Title: NT5C3 5-nucleotidase in Homo sapiens

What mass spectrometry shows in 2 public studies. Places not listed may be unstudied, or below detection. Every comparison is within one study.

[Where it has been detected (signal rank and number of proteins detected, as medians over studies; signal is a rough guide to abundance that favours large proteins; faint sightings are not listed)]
  pancreatic ductal adenocarcinoma cells — #600 of 1400 (1 study)
  HaCaT cells — #2100 of 8400 (1 study)
  U-87 MG cells — #2800 of 7400 (1 study)
  GAMG cells — #2800 of 7400 (1 study)